== Bos taurus PSMA4 – Proteasome subunit alpha type-4 ==

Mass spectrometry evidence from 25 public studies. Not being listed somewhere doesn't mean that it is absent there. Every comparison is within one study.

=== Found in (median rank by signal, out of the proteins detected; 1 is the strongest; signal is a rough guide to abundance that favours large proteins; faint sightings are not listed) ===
- myoblasts: no. 250 of 4800 (1 study)
- soft palate epithelial cells (Bos taurus with Foot-and-mouth disease virus): no. 310 of 2400 (1 study)
- MDBK cells: no. 430 of 3100 (1 study)
- MDBK cells (Bos taurus with Caprine alphaherpesvirus 1): no. 440 of 3100 (1 study)
- submandibular gland: no. 440 of 3100 (1 study)
- liver: no. 250 of 720 (1 study)
- sperm: no. 420 of 1700 (3 studies, 350 to 450)
- rumen wall: no. 260 of 560 (1 study)
- blood serum: no. 240 of 400 (1 study)
- corpus luteum: no. 570 of 1700 (1 study)
- kidney: no. 1000 of 5200 (1 study)
- anterior pituitary: no. 890 of 3800 (1 study)
- longissimus thoracis muscle: no. 360 of 600 (1 study)
- testis: no. 1000 of 4400 (1 study)
- arcuate nucleus: no. 990 of 4300 (1 study)
- rumen epithelium: no. 900 of 3000 (1 study)
- granulosa cells: no. 1200 of 4100 (1 study)
- blastocyst: no. 960 of 2300 (1 study)
- vitreous humor: no. 710 of 1200 (1 study)
- peripheral blood lymphocytes: no. 1000 of 1900 (1 study)
- milk somatic cells: no. 940 of 1500 (1 study)

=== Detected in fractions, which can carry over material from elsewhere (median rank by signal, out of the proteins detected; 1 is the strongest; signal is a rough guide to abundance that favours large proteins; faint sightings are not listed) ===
- oviduct, decellularized extracellular matrix: no. 290 of 2500 (1 study)
- endometrium, decellularized extracellular matrix: no. 280 of 1900 (1 study)
- ovarian medulla, decellularized extracellular matrix: no. 370 of 2200 (1 study)
- liver, membranes: no. 270 of 1000 (1 study)
- seminal plasma, extracellular vesicles: no. 520 of 1800 (1 study)

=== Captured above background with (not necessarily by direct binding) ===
- immunoprecipitates from bovine testis | anti-PA200 pull-down vs OX8 control antibody pull-down | 68-fold (n=4)
- immunoprecipitates from bovine testis | MCP21 (anti-alpha2) pull-down vs OX8 control antibody pull-down | 330-fold (n=4)
- immunoprecipitates from bovine testis | anti-alpha4s pull-down vs OX8 control antibody pull-down | 86-fold (n=4)

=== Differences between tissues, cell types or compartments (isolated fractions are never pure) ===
- insoluble fraction of lens cortex fiber cells from bovine lenses | outer cortex region 2 vs inner cortex | 1.8-fold lower (n=4)